PF3D7_1334800 (MSP7-like protein) in Plasmodium falciparum [Q8IDY0]

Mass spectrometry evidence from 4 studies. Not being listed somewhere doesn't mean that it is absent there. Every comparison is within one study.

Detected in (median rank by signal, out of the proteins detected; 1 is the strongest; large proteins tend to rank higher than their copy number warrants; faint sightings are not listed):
cultured cells (Plasmodium falciparum with Homo sapiens)	no. 650 of 2500 (1 study)
asexual blood stage (Plasmodium falciparum with Homo sapiens)	no. 1500 of 5900 (1 study)
gametocytes	no. 2000 of 4700 (1 study)
cultured cells	no. 2200 of 3800 (2 studies, 1900 to 2600)

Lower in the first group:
DPL deletion vs wild type, day 9 [Plasmodium falciparum IGP2 gametocytes in cultured human red blood cells]: 1.8× (n=4)
DPL deletion vs wild type, day 12 [Plasmodium falciparum IGP2 gametocytes in cultured human red blood cells]: 1.8× (n=4)